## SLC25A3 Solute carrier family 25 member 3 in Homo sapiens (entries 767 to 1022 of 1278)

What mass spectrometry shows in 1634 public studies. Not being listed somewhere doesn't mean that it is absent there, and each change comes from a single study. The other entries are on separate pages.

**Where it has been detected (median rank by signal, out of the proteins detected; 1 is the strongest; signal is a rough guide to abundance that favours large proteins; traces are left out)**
• mesenchymal stem cells | #740 of 4800 (4 studies, 51 to 1300)
• glioblastoma tumor | #600 of 3100 (1 study)
• RPE1 cells | #600 of 3000 (5 studies, 240 to 910)
• umbilical cord blood | #510 of 2200 (1 study)
• H1792 cells | #580 of 2900 (1 study)
• epiretinal membrane | #370 of 1200 (1 study)
• iPS cells | #630 of 3400 (5 studies, 340 to 800)
• 143B cells | #740 of 4500 (1 study)
• peripheral blood mononuclear cells | #850 of 5900 (5 studies, 71 to 2000)
• SW1710 cells | #570 of 2500 (1 study)
• carotid atherosclerotic plaque | #620 of 3000 (2 studies, 620 to 630)
• Panc 10.05 cells | #840 of 5500 (1 study)
• SaOS-2 cells | #840 of 5400 (2 studies, 270 to 1400)
• pancreatic cancer cell lines | #680 of 3500 (1 study)
• hair shaft | #240 of 440 (1 study)
• HK-2 cells (Homo sapiens with Severe acute respiratory syndrome coronavirus 2) | #760 of 4300 (1 study)
• stratum corneum | #680 of 3500 (1 study)
• T-ALL cells | #810 of 4800 (2 studies, 790 to 820)
• OMM2.3 cells | #670 of 3300 (1 study)
• peritoneum | #210 of 320 (1 study)
• pancreatic tumor stroma | #520 of 1900 (1 study)
• CHLA-266 cells | #620 of 2700 (1 study)
• endometrium | #750 of 4000 (1 study)
• COR-L24 cells | #1100 of 8500 (1 study)
• Capan-2 cells | #600 of 2400 (3 studies, 250 to 820)
• RD cells (Homo sapiens with Enterovirus A71) | #620 of 2600 (1 study)
• myoblasts | #640 of 2700 (2 studies, 500 to 780)
• tumor | #980 of 6200 (1 study)
• fibroblasts (Homo sapiens with Murine respirovirus) | #1100 of 7300 (1 study)
• pancreatic neuroendocrine neoplasm | #1000 of 7000 (1 study)
• bronchoalveolar lavage fluid | #720 of 3200 (2 studies, 520 to 920)
• lymphoblastoid cells | #770 of 3600 (2 studies, 510 to 1000)
• cancer cell lines | #1100 of 6900 (2 studies, 560 to 1600)
• AMO-1 cells | #810 of 3900 (2 studies, 570 to 1100)
• A431/CCKBR cells | #780 of 3500 (1 study)
• mesangial cells | #1100 of 6800 (1 study)
• infrarenal aorta | #640 of 2300 (1 study)
• tubulointerstitium | #480 of 1300 (1 study)
• gingival epithelial cells | #460 of 1100 (1 study)
• MD55A3 cells | #1200 of 7700 (1 study)
• lymph node | #610 of 2000 (1 study)
• bone marrow-derived mesenchymal stromal cells | #350 of 650 (1 study)
• HMEC-1 cells | #790 of 3300 (1 study)
• anus | #690 of 2600 (1 study)
• vestibular schwannoma | #320 of 530 (1 study)
• mural thrombus | #590 of 1700 (1 study)
• saliva (microbial community with Homo sapiens) | #480 of 1100 (1 study)
• Mono-Mac-6 cells | #1100 of 6000 (1 study)
• VL-17A cells | #1100 of 6100 (1 study)
• HaCaT cells (Homo sapiens with Human alphaherpesvirus 1) | #1100 of 5800 (1 study)
• mitral valve | #800 of 3000 (1 study)
• embryo | #500 of 1200 (1 study)
• adrenal medulla | #720 of 2400 (1 study)
• MM6 cells | #1100 of 5900 (1 study)
• peripheral nerve | #310 of 450 (1 study)
• dental pulp | #440 of 870 (1 study)
• SUIT-2.028 cells | #630 of 1700 (1 study)
• HPDE cells | #760 of 2500 (1 study)
• bronchial epithelial cells (Homo sapiens with Severe acute respiratory syndrome-related coronavirus) | #1100 of 5400 (1 study)
• AC16 cells (Homo sapiens with Severe acute respiratory syndrome coronavirus 2) | #1000 of 4400 (1 study)
• skull | #980 of 4200 (2 studies, 740 to 1200)
• pleura | #1100 of 5500 (1 study)
• SQ20B cells | #870 of 3200 (1 study)
• HFFF-TERT fibroblasts (Homo sapiens with human cytomegalovirus) | #1200 of 5800 (1 study)
• SK-N-SH cells (Homo sapiens with Severe acute respiratory syndrome coronavirus 2) | #1000 of 4600 (1 study)
• trophoblast stem cells | #1100 of 5200 (2 studies, 350 to 1900)
• epithelial cells | #840 of 2900 (1 study)
• NBL-S cells | #980 of 3900 (1 study)
• TIG-3 cells | #1300 of 6700 (1 study)
• meibomian gland carcinoma cells | #970 of 3800 (1 study)
• decidua | #700 of 1900 (1 study)
• placenta | #640 of 1600 (3 studies, 620 to 920)
• cultured breast cell line | #1300 of 6900 (1 study)
• bronchial epithelial cells (Homo sapiens with Severe acute respiratory syndrome coronavirus 2) | #1200 of 5400 (1 study)
• glomerulus | #700 of 1800 (4 studies, 270 to 960)
• epidermis of skin equivalent | #990 of 3700 (1 study)
• SW1990 cells | #1400 of 7000 (1 study)
• CHME3 cells | #1000 of 3800 (1 study)
• JSQ-3 cells | #950 of 3300 (1 study)
• teratoma | #970 of 3400 (1 study)
• RT-112 cells | #850 of 2600 (1 study)
• feces | #420 of 610 (1 study)
• bone marrow leukemic blasts | #790 of 2200 (1 study)
• thrombus | #730 of 1800 (2 studies, 380 to 1100)
• trigeminal ganglion | #840 of 2300 (1 study)
• uterosacral ligament | #520 of 870 (1 study)
• bile | #800 of 2000 (2 studies, 510 to 1100)
• SGBS preadipocytes | #940 of 2600 (1 study)
• luminal progenitor cells | #1400 of 5800 (1 study)
• ocular surface | #750 of 1600 (1 study)
• 451Lu cells | #1200 of 4000 (1 study)
• cartilage chondrocytes | #1100 of 3100 (1 study)
• melanoma tumor | #1000 of 2700 (1 study)
• BT40 cells | #1400 of 4600 (1 study)
• intestine | #1000 of 2400 (2 studies, 600 to 1400)
• intervertebral disc | #820 of 1400 (1 study)
• dental pulp stem cells | #1500 of 4400 (1 study)
• BxPC-3 cells | #1400 of 3300 (3 studies, 1100 to 1400)
• SCC61 cells | #1400 of 3300 (1 study)
• stem cell-derived cerebral organoids | #1800 of 5600 (1 study)
• SiHa cells | #950 of 1400 (1 study)
• surgical drain fluid | #1100 of 1700 (1 study)
• mammary xenograft tumor (Homo sapiens with Mus musculus) | #2300 of 8100 (1 study)
• uterine fluid | #1300 of 2400 (1 study)
• BeWo b30 cells | #1600 of 4000 (1 study)
• SW480 and SW620 cells | #1600 of 3700 (1 study)
• NLF cells | #1600 of 3600 (1 study)
• LM2 cells | #2300 of 7400 (1 study)
• HCT-15 cells | #2100 of 5900 (2 studies, 130 to 4100)
• urine | #1300 of 2200 (3 studies, 980 to 1500)
• HEK293T cells (Homo sapiens with Severe acute respiratory syndrome coronavirus 2) | #2000 of 5200 (1 study)
• feces (microbial community with Homo sapiens) | #1600 of 3000 (1 study)
• naive pluripotent stem cells | #1900 of 4300 (1 study)
• OCI cells | #1700 of 2900 (1 study)
• WM-266-4 cells | #1600 of 2500 (1 study)
• lymphoma cell lines | #4100 of 9100 (1 study)

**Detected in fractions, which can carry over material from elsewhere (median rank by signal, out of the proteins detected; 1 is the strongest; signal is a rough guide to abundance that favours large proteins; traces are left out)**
• induced pluripotent stem cells, mitochondria-enriched membranes | #7 of 3300 (1 study)
• kidney tubulointerstitium, cellular fraction | #12 of 2000 (1 study)
• glomerulus, cellular fraction | #14 of 2300 (1 study)
• umbilical vein endothelial cells, mitochondria | #16 of 2900 (1 study)
• angular gyrus, sarkosyl-insoluble fraction | #32 of 7500 (1 study)
• glioblastoma cells, mitochondria-associated membranes | #38 of 7500 (1 study)
• HEK293T cells, mitochondria | #24 of 2800 (3 studies, 13 to 46)
• SHEP21N cells, membranes | #29 of 3200 (1 study)
• cerebral cortex, sarkosyl-insoluble fraction | #22 of 1800 (1 study)
• K562 cells, mitochondria insoluble fraction | #27 of 2700 (1 study)
• fetal cortex cerebroids, insoluble extracellular matrix fraction | #28 of 2500 (1 study)
• kidney organoids, cellular fraction | #37 of 4100 (1 study)
• lung adenocarcinoma cell lines, membranes | #28 of 2200 (1 study)
• HCT116 cells, mitochondria | #28 of 1900 (2 studies, 16 to 39)
• Kelly cells, plasma membrane | #41 of 3400 (1 study)
• adipocytes, mitochondria | #32 of 2000 (1 study)
• SH-SY5Y cells, extracellular neuromelanin-like granules | #31 of 1900 (1 study)
• A549 cells, late endosomes (Homo sapiens with Influenza A virus) | #64 of 7200 (1 study)
• MIA PaCa-2 cells, cell surface | #28 of 1300 (1 study)
• brain white matter, myelin | #53 of 4600 (1 study)
• dermal fibroblasts, extracellular matrix | #31 of 1400 (1 study)
• substantia nigra, synaptosomes | #31 of 1100 (1 study)
• 16HBE14o- cells, microvesicles | #59 of 3800 (1 study)
• cerebral cortex, synaptoneurosomes | #74 of 5400 (1 study)
• HAP1 cells, mitochondria | #53 of 2700 (1 study)
• middle frontal gyrus, membranes | #44 of 1700 (1 study)
• SH-SY5Y cells, plasma membrane | #75 of 4600 (1 study)
• K562 cells, mitochondria | #62 of 3100 (1 study)
• DOK cells, migrasomes | #54 of 2300 (1 study)
• umbilical vein endothelial cells, mitochondria (Homo sapiens with Acinetobacter baumannii) | #58 of 2600 (1 study)
• P493-6 cells, membranes | #61 of 2700 (1 study)
• RPMI 8226 cells, cell surface | #63 of 2900 (2 studies, 56 to 70)
• fibroblasts, mitochondria-enriched membranes | #65 of 3100 (1 study)
• U2OS cells, mitochondria-enriched membranes | #74 of 3900 (1 study)
• angular gyrus, Sarkosyl-soluble fraction | #76 of 4000 (1 study)
• PANC-1 cells, cell surface | #49 of 1400 (1 study)
• SH-SY5Y cells, mitochondria | #70 of 3000 (1 study)
• U2OS cells, mitochondrial membranes | #78 of 3600 (1 study)
• NCI-H358 tumoroids, extracellular matrix extract | #68 of 2500 (1 study)
• SK-N-BE(2)-C cells, plasma membrane | #97 of 4900 (1 study)
• NCCIT cells, membranes | #87 of 3400 (1 study)
• SH-SY5Y cells, cell surface | #72 of 2300 (1 study)
• pancreatic stellate cells, cell surface | #64 of 1800 (1 study)
• MDA-MB-231 cells, mitochondria | #70 of 2100 (1 study)
• myeloma plasma cells, cell surface | #69 of 2000 (1 study)
• pancreatic cancer cell lines, nucleus | #83 of 2800 (1 study)
• SK-N-AS cells, plasma membrane | #100 of 4400 (1 study)
• IMR-5 cells, plasma membrane | #110 of 4500 (1 study)
• HEK293F cells, microsomes | #96 of 3500 (1 study)
• cerebral cortex, microvessels | #130 of 6100 (1 study)
• Caco-2 cells, membranes | #85 of 2600 (1 study)
• metastatic melanoma tissue, extracellular vesicles | #130 of 6000 (1 study)
• HT-1197 cells, amyloid fraction | #65 of 1500 (1 study)
• fibroblasts, mitochondria | #82 of 2300 (1 study)
• HEK293 cells, polysome fractions 9-10 | #91 of 2900 (1 study)
• HEK293 cells, exported nanoparticle-condensate complexes | #86 of 2500 (1 study)
• HEK293 cells, polysome fractions 11-20 | #83 of 2300 (1 study)
• neuroblastoma xenograft, plasma membrane | #120 of 4300 (1 study)
• MDA-MB-231 cells, membranes | #120 of 4300 (1 study)
• K562 cells, mitochondria soluble fraction | #83 of 2200 (1 study)
• T47D cells, mitochondria | #82 of 2100 (1 study)
• IMR-90 cells, soluble fraction | #150 of 7100 (1 study)
• engineered vascular tissue, soluble extract | #160 of 8100 (1 study)
• iPSC-derived cardiac fibroblast matrix, decellularized extracellular matrix | #140 of 5700 (1 study)
• apoptotic bodies, extracellular vesicles | #88 of 2200 (1 study)
• AMO-1 cells, cell surface | #96 of 2600 (3 studies, 92 to 190)
• endothelial cells, insoluble aggregate fraction | #18 of 90 (1 study)
• HEK293 cells, soluble fraction | #130 of 4300 (1 study)
• skeletal muscle, mitochondria-enriched fraction | #64 of 1100 (1 study)
• SK-BR-3 cells, membranes | #96 of 2500 (1 study)
• kidney organoids, extracellular matrix | #120 of 3500 (1 study)
• ARH-77 cells, cell surface | #98 of 2500 (1 study)
• U2OS cells, mitochondria | #91 of 2100 (1 study)
• L363 cells, cell surface | #110 of 3000 (1 study)
• engineered vascular tissue, ECM-enriched extract (guanidine) | #180 of 7800 (1 study)
• IMR-90 cells, insoluble fraction | #180 of 7300 (1 study)
• MM.1S cells, cell surface | #120 of 2900 (1 study)
• RS4;11 cells, cell surface | #110 of 2600 (1 study)
• N/TERT keratinocytes, cell surface | #120 of 2800 (1 study)
• EBV B lymphoblastoid cells, cell surface | #120 of 2700 (1 study)
• coronary artery endothelial cells, nucleus | #78 of 1200 (1 study)
• HCT116 cells, nucleus | #130 of 3100 (4 studies, 54 to 660)
• T128 cells, cell surface | #130 of 2800 (1 study)
• OVCAR-8 cells, cell surface | #91 of 1300 (1 study)
• virions (Zaire ebolavirus with Homo sapiens) | #150 of 3300 (1 study)
• HEK293 cells, mitochondria | #140 of 2900 (7 studies, 72 to 220)
• kidney tubulointerstitium, extracellular matrix-enriched fraction | #110 of 1500 (1 study)
• liver, low-speed pellet | #160 of 3600 (1 study)
• MDA-MB-231 cells, cell surface | #59 of 450 (1 study)
• MCF7 cells, membrane and organelle fraction | #120 of 1800 (1 study)
• rhabdomyosarcoma cells, membranes | #190 of 4500 (1 study)
• BEAS-2B cells, cytoplasm | #180 of 3800 (1 study)
• liver, microsomes | #190 of 3800 (1 study)
• fibroblasts, organelles (Homo sapiens with Murine respirovirus) | #250 of 6700 (1 study)
• HUVEC, extracellular matrix deposit | #130 of 1700 (1 study)
• breast cancer bone metastatic cells, Dact1 condensates | #100 of 1100 (1 study)
• liver, RIPA-soluble fraction | #150 of 2200 (1 study)
• foreskin fibroblasts, cytoplasm | #240 of 5900 (1 study)
• SiHa cells, cytoplasm | #150 of 2200 (1 study)
• PC-3 cells, membranes | #220 of 4600 (1 study)
• BEAS-2B cells, nucleus | #190 of 3600 (1 study)
• HCT116 cells, membranes | #180 of 3100 (2 studies, 130 to 230)
• B-ALL cell lines, cell surface | #89 of 750 (1 study)
• retinal pigment epithelium, mitochondria-enriched fraction | #210 of 4100 (1 study)
• trophectoderm stem cells, nanovesicles | #150 of 2100 (1 study)
• HL-60 cells, nucleus | #140 of 1900 (1 study)
• MDA-MB-231 cells, nucleus | #230 of 4600 (1 study)
• PNT2 cells, membranes | #190 of 3000 (1 study)
• virions (Human betaherpesvirus 5 with Homo sapiens) | #160 of 2300 (2 studies, 83 to 240)
• activated naive B cells, membranes | #58 of 290 (1 study)
• MRC-5 cells, membranes | #180 of 2800 (1 study)
• iPSC-derived motor neurons, synaptosomes | #200 of 3300 (1 study)
• monocyte-derived macrophages, cell surface | #110 of 890 (1 study)
• lung, soluble fraction | #170 of 2300 (1 study)
• fibroblasts, organelles | #290 of 6700 (1 study)
• MCF-12F cells, mitochondria | #160 of 2100 (1 study)
• NGP cells, plasma membrane | #270 of 5500 (1 study)
• BEL-1 cells, cell surface | #180 of 2300 (1 study)
• trophectoderm stem cells, cell surface | #120 of 1000 (1 study)
• A549 cells, early endosomes (Homo sapiens with Influenza A virus) | #330 of 7400 (1 study)
• BV-173 cells, cell surface | #200 of 2500 (1 study)
• pancreatic cancer cell lines, cell surface | #240 of 3600 (1 study)
• NB-EBC1 cells, plasma membrane | #290 of 5000 (1 study)
• Jurkat cells, nucleus | #180 of 1900 (1 study)
• parietal cortex, extracellular matrix | #100 of 590 (1 study)
• LAPC-4 cells, extracellular vesicles | #320 of 5600 (1 study)
• NBL-S cells, plasma membrane | #300 of 4800 (1 study)
• BJAB cells, cell surface | #130 of 940 (1 study)
• RT4 cells, amyloid fraction | #160 of 1300 (1 study)
• ARPE-19 cells, late endosomes | #220 of 2400 (1 study)
• Huh7 cells, polysomes (Homo sapiens with Dengue virus) | #130 of 880 (1 study)
• PC-3 cells, extracellular vesicles | #270 of 3600 (1 study)
• vascular smooth muscle cells, extracellular vesicles | #290 of 3900 (1 study)
• MOLM-13 cells, mitochondria | #210 of 2100 (1 study)
• C-33 A cells, cytoplasm | #220 of 2300 (1 study)
• glomerulus, extracellular matrix-enriched fraction | #160 of 1100 (1 study)
• HEK293T cells, FUS droplets | #230 of 2400 (1 study)
• brain microvessels, microvessels | #190 of 1600 (1 study)
• HEK293T cells, mitoribosomes | #120 of 580 (1 study)
• SUP-B15 cells, cell surface | #240 of 2300 (1 study)